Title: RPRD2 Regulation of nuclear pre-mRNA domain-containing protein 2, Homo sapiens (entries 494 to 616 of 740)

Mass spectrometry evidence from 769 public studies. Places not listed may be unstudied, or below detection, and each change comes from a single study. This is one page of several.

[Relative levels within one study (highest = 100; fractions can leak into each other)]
* fractions of HEK293T cells: whole 100, SEC61b-positive ER membrane vesicles 54, microsomes 49

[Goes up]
* surgically resected breast tissue from patients with triple-negative breast cancer | triple-negative breast tumor vs matched adjacent non-tumor tissue | 1.7× (n=9)
* colon tissue from colorectal cancer patients | colorectal cancer tumor vs adjacent normal tissue | 1.8× (n=45)
* human cultured cells | cysteine vs untreated | 1.6× (n=3)
* H9 human embryonic stem cells differentiating into induced neurons by NGN2 induction | day 6 vs day 0 of neuronal differentiation | 1.4× (n=2)
* human induced pluripotent stem cells 201B7 vs human dermal fibroblasts HDF1388 in culture | iPSC 201B7 vs parental dermal fibroblasts | 2.9× (n=3)
* human K029A melanoma cells | chronic BRAF-inhibitor resistant vs parental, both DMSO-treated | 1.4× (n=3)
* liver tissue from patients with hepatocellular carcinoma | hepatocellular carcinoma tumor vs adjacent non-tumor tissue | 6.4× (n=124)
* early-stage non-small cell lung cancer tumours | large cell neuroendocrine carcinoma vs adenocarcinoma | 1.6× (n=10)
* primary human myotubes differentiated in culture from skeletal muscle myoblasts in serum-free medium | IGF1 supplementation vs none, day 5 of differentiation | 1.5× (n=4)
* primary human myotubes differentiated in culture from skeletal muscle myoblasts in serum-free medium | day 10 vs day 1 of differentiation, without IGF1 | 1.6× (n=4)
* patient-derived SU-DIPGXIII diffuse midline glioma cells | FB23-2 (8 µM, 24 h) vs DMSO | 1.6× (n=3)
* human SW620 colorectal adenocarcinoma cells | Pladienolide B (1.5 nM, 48 h) vs untreated | 1.3× (n=3)

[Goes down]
* human A549 lung carcinoma cells | PRDX6 knockdown vs control siRNA | quantified only in Control (n=3)
* human ASC/TERT1 adipose-derived mesenchymal stem cells carrying an empty vector | osteogenic induction for 14 days vs growth medium (day 0), mock control cells | 1.6× (n=3)
* primary B cells isolated from human peripheral blood and cultured | EBV infection (7 days) vs uninfected | 1.3× (n=3)
* primary B cells isolated from human peripheral blood and cultured | EBV infection (14 days) vs uninfected | 1.5× (n=3)
* primary B cells isolated from human peripheral blood and cultured | EBV infection (28 days) vs uninfected | 1.5× (n=3)
* brain organoids derived from human induced pluripotent stem cells | prototypic OROV BeAn infection vs mock | 1.7× (n=3)
* brain organoids derived from human induced pluripotent stem cells | novel reassortant OROV infection vs mock | 1.6× (n=3)
* primary chronic lymphocytic leukemia B cells from peripheral blood of patients, cultured ex vivo | 48 h after BCR stimulation vs before stimulation | 1.6× (n=6)
* primary chronic lymphocytic leukemia B cells from peripheral blood of patients, cultured ex vivo | 96 h after BCR stimulation vs before stimulation | 1.7× (n=6)
* 10-week cortical organoids differentiated from human induced pluripotent stem cells vs human induced pluripotent stem cells (UCLiOO017-A-1 line) | cortical organoids (IDMA medium) vs undifferentiated iPSCs | 1.6× (n=3)
* FACS-sorted erythroid cells from in vitro differentiation of human CD34+ hematopoietic stem and progenitor cells | orthochromatic stage vs polychromatophilic stage | 1.6× (n=4)
* human HEK293T cells | MG132 vs DMSO in cysteine-free medium | 1.7× (n=4)
* human hTERT RPE-1 retinal pigment epithelial cells | ionizing radiation-induced senescence vs proliferating cells | 2.5× (n=4)
* NP-40-insoluble fraction of human IMR90 lung fibroblasts | replicative senescent vs proliferative | 1.7× (n=4)
* human hiPSC-derived Ngn2-induced neurons vs human hiPSCs | Ngn2-induced neurons (18 days) vs hiPSCs | 1.6× (n=2)
* human iPSC-derived NGN2-induced glial-free excitatory neurons (igNeurons) differentiated from iPSCs | day 40 neurons vs undifferentiated iPSCs | 4.2× (n=3)
* human iPSC-derived cells carrying doxycycline-inducible NGN2, cultured feeder-free | day 7 of neuronal induction vs undifferentiated iPSCs | 1.7× (n=3)
* human iPSC-derived cells carrying doxycycline-inducible NGN2, cultured feeder-free | day 14 of neuronal induction vs undifferentiated iPSCs | 1.9× (n=3)
* human iPSC-derived endothelial cells vs human induced pluripotent stem cells | iPSC-derived endothelial cells (day 21) vs undifferentiated iPSCs | 2.3× (n=3)
* human induced pluripotent stem cells differentiated into keratinocytes in culture | day 17 of differentiation vs day 0 | 1.6× (n=5)
* human KOLF2.1J iPSCs differentiated into neurons in culture | day 14 of neuronal differentiation vs undifferentiated iPSCs | 1.6× (n=5)
* human KOLF2.1J iPSCs differentiated into neurons in culture | day 21 of neuronal differentiation vs undifferentiated iPSCs | 1.6× (n=5)
* human KOLF2.1J iPSCs differentiated into neurons in culture | day 28 of neuronal differentiation vs undifferentiated iPSCs | 2× (n=5)
* human Ff-I01 iPSCs differentiated into hepatocyte-like cells in 2D culture | day 4 of differentiation vs day 0 iPSCs | 1.4× (n=2)
* NP-40-soluble proteins of human K562 cells | heat shock (0 h recovery) vs mock shock | 1.6× (n=3)
* NP-40-soluble proteins of human K562 cells | heat shock (1 h recovery) vs mock shock | 1.4× (n=3)
* human LNCaP cells grown in charcoal-stripped serum medium | 10 nM R1881 vs ethanol vehicle | 1.5× (n=3)
* human MDA-MB-231 breast cancer cells | palbociclib (7 days) vs DMSO, in serum-containing medium | 1.5× (n=2)
* human MDA-MB-231 breast cancer cells | palbociclib (7 days) vs DMSO, serum-free medium for the last 24 h | 1.6× (n=3)
* human MDA-MB-231 breast cancer cells vs human MCF-10A breast epithelial cells | MDA-MB-231 triple-negative breast cancer cells vs non-tumorigenic MCF-10A cells | 1.8× (n=9)
* human MDA-MB-231 triple-negative breast cancer cells | radioresistant vs parental (radiosensitive) | 1.7× (n=3)
* human OV231 ovarian cancer cells | wheldone (1 µM, 24 h) vs DMSO | 2.1× (n=3)
* human OVCAR3 ovarian cancer cells | wheldone (1 µM, 24 h) vs DMSO | 1.6× (n=3)
* human PaTu-8988T pancreatic cancer cells | 5 uM brequinar (24 h) vs DMSO | 1.3× (n=3)
* human PC3 prostate cancer cells vs human RWPE-1 benign prostate epithelial cells | PC3 prostate cancer cells vs benign RWPE-1 cells, both in MEM | 1.6× (n=3)
* primary proximal tubular epithelial cells cultured from human kidney | hypoxia (1% O2, 24 h) vs normoxia (20% O2, 24 h) | 1.4× (n=3)
* human ReNcell neural stem cells differentiated into neurons | day 8 vs day 0 of neuronal induction, 2D culture | 1.3× (n=2)
* human ReNcell neural stem cells differentiated into neurons | day 18 vs day 0 of neuronal induction, 2D culture | 1.6× (n=2)
* human SH-SY5Y neuroblastoma cells | FT671 vs DMSO, undifferentiated | 1.6× (n=3)
* human SUM159 breast cancer cells | MZ1-resistant vs parental | 1.6× (n=4)
* chromatin fraction of human U2OS cells | H2O2 (20 min) vs untreated | 2.3× (n=4)
* chromatin fraction of human U2OS cells | H2O2 (60 min) vs untreated | 2.5× (n=4)
* human WI-38 fibroblast cells | aging vs control | 2×

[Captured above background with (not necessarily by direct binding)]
* RIME pull-downs from human 42D enzalutamide-resistant prostate cancer cells | ARNTL pull-down vs IgG, enzalutamide-resistant 42D cells | 8.2× (n=4)
* streptavidin pull-downs of biotinylated proteins from human A375 melanoma cells expressing miniTurbo-tagged SOX10 vs streptavidin pull-downs of biotinylated proteins from human A375 melanoma cells expressing nuclear-localized miniTurbo | N-terminal miniTurbo-SOX10 pull-down vs NLS-miniTurbo control | 2.3× (n=3)
* streptavidin pull-downs of biotinylated proteins from human A549 cells expressing BRD9-TurboID vs streptavidin pull-downs of biotinylated proteins from human A549 cells expressing mCherry-TurboID | BRD9-TurboID vs mCherry-TurboID control | 2.4× (n=3)
* streptavidin pull-downs of biotinylated proteins from human AD-293 cells transiently expressing BirA* fusions, grown with biotin | BirA*-TLK2 pull-down vs BirA* alone | 3.5× (n=9)
* GFP-Trap pull-downs from human cells expressing GFP-RPB1 | GFP-RPB1 pull-down vs blocked beads, UV-irradiated wild-type cells | 30× (n=4)
* streptavidin BioID pull-downs from human HEK293 T-REx Flp-In cells | BirA*-CAPAM pull-down vs BirA* alone | 2.9× (n=3)
* streptavidin BioID pull-downs from human HEK293 T-REx Flp-In cells | BirA*-CAPAM pull-down vs NLS-BirA* | 5.3× (n=3)
* streptavidin pull-downs of biotinylated proteins from human HAP1 cells | TurboID-PARP7 pull-down vs parental cells without TurboID | quantified only in TurboID-PARP7 (n=3)
* streptavidin pull-downs from human HCT116 cells | ZC3H4-TurboID pull-down vs wild-type control pull-down | 6.4× (n=5)
* GFP-Trap pull-downs from chromatin-enriched extracts of human HCT116 cells | CSA-mClover pull-down vs untagged parental cell pull-down, UV-irradiated cells | 6.8× (n=2)
* streptavidin pull-downs from human HEK293 cells | EHMT2-BirA*Flag pull-down vs BirA*Flag alone | 3.8× (n=3)
* streptavidin pull-downs from human HEK293 cells | BirA*Flag-tLT330 pull-down vs BirA*Flag alone | 3.5× (n=3)
* streptavidin pull-downs from human HEK293 cells | tLT330-BirA*Flag pull-down vs BirA*Flag alone | 4.8× (n=3)
* streptavidin pull-downs from human HEK 293-FT cells | BirA-PABPN1 pull-down vs mock, both with non-targeting siRNA | quantified only in PABPN1 siNT (n=2)
* human HEK293T cells, nucleus proximity-labeling samples | BmTyr with Cu labeling vs untransfected | 5.8× (n=3)
* endogenous immunoprecipitations from human HEK293T cells | SETD1A IP vs IgG control IP | quantified only in SETD1A IP (n=3)
* Strep-Tactin pull-downs from human HEK293T cell lysate | H1.2 pull-down vs empty beads | 9.1× (n=3)
* human 293T cells | organic solvent extraction of cross-linked nucleic acid-protein complexes vs total cell lysate | 4.5× (n=3)
* streptavidin pull-downs from human HEK293T cells expressing TurboID, treated with biotin | TurboID-FOXQ1 pull-down vs TurboID alone | quantified only in TurboID-FOXQ1 (n=4)
* streptavidin pull-downs from human 293T cells expressing TurboID | TurboID-FOXD1 pull-down vs TurboID alone | 2.9× (n=3)
* streptavidin pull-downs from human 293T cells expressing TurboID | TurboID-FOXI1 pull-down vs TurboID alone | 7.3× (n=3)
* streptavidin pull-downs from human 293T cells expressing TurboID | TurboID-FOXN4 pull-down vs TurboID alone | 18× (n=3)
* BioID streptavidin pull-downs from human HEK293T cells | TRMT112-BirA* pull-down vs BirA* alone | 3.3× (n=5)
* BioID streptavidin pull-downs from human HEK293T cells | TRMT112-BirA* pull-down vs eGFP-BirA* | 3.1× (n=5)
* anti-FLAG pull-downs from human HEK293T cells transiently transfected with 3xFLAG constructs | 3xFLAG-DIDO3 pull-down vs empty vector | 4.4× (n=3)
* anti-FLAG pull-downs from human HEK293T cells transiently transfected with 3xFLAG constructs | 3xFLAG-DIDO3 ΔN pull-down vs empty vector | 4.5× (n=3)
* acyl-biotin exchange pull-downs from human HEK293T cells | with hydroxylamine vs without hydroxylamine | 5.5× (n=2)
* streptavidin pull-downs of biotinylated proteins from human HEK293T cells expressing miniTurbo fusions | ZNF746 miniTurbo pull-down (DMSO) vs NLS-miniTurbo control | 3.2× (n=3)
* native mononucleosome chromatin immunoprecipitates from human HEK293T cells | VPS72 antibody IP vs GFP antibody IP | quantified only in VPS72 IP (n=2)
* ChIP pull-downs of crosslinked chromatin from human Jurkat cells | MYB ChIP vs IgG ChIP, both dTAG-treated | quantified only in dTAG MYB (n=4)
* anti-Flag BAR pull-downs from human MCF7-Tet-Off cells with inducible ERα-Flag | ERα-Flag BAR without doxycycline vs with doxycycline (ERα-Flag silenced) | 4× (n=3)
* streptavidin pull-downs of biotinylated proteins from human MRC-5/hTERT lung fibroblasts expressing TurboID fusions | IFNAR2-TurboID vs Lyn11-GFP-TurboID, both with IFN-α2 for 60 min | quantified only in IFNAR2 60 min (n=3)
* streptavidin pull-downs of biotinylated proteins from human MRC-5/hTERT lung fibroblasts expressing TurboID fusions | IRF9-TurboID vs TurboID-GFP, both with IFN-α2 for 20 min | 3.3× (n=3)
* streptavidin pull-downs of biotinylated proteins from human MRC-5/hTERT lung fibroblasts expressing TurboID fusions | IRF9-TurboID vs TurboID-GFP, both with IFN-α2 for 120 min | 3.8× (n=3)
* streptavidin pull-downs of biotinylated proteins from human MRC-5/hTERT lung fibroblasts expressing TurboID fusions | TYK2-TurboID vs TurboID-GFP-NES, both with IFN-α2 for 20 min | quantified only in TYK2 20 min (n=3)
* streptavidin pull-downs of biotinylated proteins from human MRC-5/hTERT lung fibroblasts expressing TurboID fusions | TYK2-TurboID vs TurboID-GFP-NES, both with IFN-α2 for 120 min | quantified only in TYK2 120 min (n=3)
* streptavidin pull-downs of newly synthesized extracellular matrix proteins from human NCI-H358 lung carcinoma cell tumoroids | Ac4GalNAz-labelled pull-down vs vehicle (DMSO) pull-down | quantified only in tumoroid Ac4GalNAz (n=4)
* GFP-Trap pull-downs from human RPE1-hTERT cells expressing GFP-LEO1 | GFP-LEO1 pull-down vs blocked beads, UV-irradiated cells | quantified only in LEO1 UV (n=4)
* BioID proximity-labelled proteins from human T-REx HEK293 cells | NS5 BioID vs negative control | 4.4× (n=4)
* anti-HA pull-downs of the chromatin fraction from human U2OS SPT6-AID cells | HA-RPB3 pull-down vs untagged control pull-down | 400× (n=3)
* streptavidin pull-downs from human U2OS cells expressing myc-BirA* constructs | myc-BirA*-TLE1 proximity labelling vs myc-BirA* alone | 3.9× (n=2)
* streptavidin pull-downs from human U2OS cells expressing myc-BirA* constructs | myc-BirA*-TLE3 proximity labelling vs myc-BirA* alone | 3× (n=2)
* streptavidin pull-downs from human embryonic stem cell-derived ventricular cardiomyocytes | ZNF436-TurboID pull-down vs GFP control pull-down, both with biotin | quantified only in ZNF436 bait (n=2)

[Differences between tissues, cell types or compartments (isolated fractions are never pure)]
* Homo sapiens CD4+ T cells | nucleus vs cytosol, resting cells | 4.2× higher (n=3)
* Homo sapiens cultured cells | nucleus vs cytoplasm in mock-infected cells | 41× higher (n=4)
* Homo sapiens | fibroblasts vs iPSCs | 1.6× lower (n=3)
* Homo sapiens foreskin fibroblasts | nuclear vs cytoplasmic fraction, mock-infected | 10× higher (n=3)
* Homo sapiens HEK293F cells | nuclear fraction vs cytoplasmic fraction | 15× higher (n=4)
* human HEK293T cells expressing cleavable epitope-tagged REEP5 | microsomes vs cell lysate | 1.5× lower (n=3)
* human HEK293T cells expressing cleavable epitope-tagged SEC61b | microsomes vs cell lysate | 2× lower (n=3)
* Homo sapiens | HUVECs vs iPSCs | 2.4× lower (n=3)

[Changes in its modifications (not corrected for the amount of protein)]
* K1024 acetylation (Q5VT52): human HAP1 cells | MS-275 (3 µM, 24 h) vs untreated | 1.4× lower (n=3)
* K395 acetylation (Q5VT52): human HAP1 cells | MS-275 (3 µM, 24 h) vs untreated | 1.5× lower (n=3)
* S1068 phosphorylation (Q5VT52): human BT-474 cells | 10% serum (10 min) vs untreated | 4.8× higher (n=4)
* S1068 phosphorylation (Q5VT52): human DLD-1 cells | 10% serum (10 min) vs untreated | 23× higher (n=4)
* S1068 phosphorylation (Q5VT52): human HaCaT cells | 10% serum (10 min) vs untreated | 24× higher (n=4)
* S1099 phosphorylation (Q5VT52): human BT-474 cells | 10% serum (10 min) vs untreated | 2.4× higher (n=4)
* S1099 phosphorylation (Q5VT52): human cardiac myocytes (HCM) in culture | 10% serum (10 min) vs untreated | 7.3× higher (n=4)
* S1099 phosphorylation (Q5VT52): human DLD-1 cells | 10% serum (10 min) vs untreated | 3.4× higher (n=4)
* S1099 phosphorylation (Q5VT52): human HaCaT cells | 10% serum (10 min) vs untreated | 5.3× higher (n=4)
* S1099 phosphorylation (Q5VT52): human HCT116 cells | Salmonella infection (30 min) vs uninfected | 3.7× higher (n=3)
* S1099 phosphorylation (Q5VT52): human HCT116 cells | Salmonella infection (2 h) vs uninfected | 1.9× higher (n=3)
* S1099 phosphorylation (Q5VT52): human HCT116 cells | Salmonella infection for 2 h vs 30 min | 1.7× lower (n=3)
* S1099 phosphorylation (Q5VT52): human hepatocellular carcinoma cells, phosphopeptide-enriched | glucagon vs vehicle | 6.4× higher (n=4)
* S1099 phosphorylation (Q5VT52): human MCF-7 breast cancer cells | FGF4 (1 h) vs untreated | 6.3× higher (n=3)
* S1099 phosphorylation (Q5VT52): human MIA PaCa-2 cells | 10% serum (10 min) vs untreated | 2.1× higher (n=4)
* S1099 phosphorylation (Q5VT52): human PANC-1 pancreatic carcinoma cells | vvDD-IL2 vaccinia virus infection vs mock | 1.6× higher (n=4)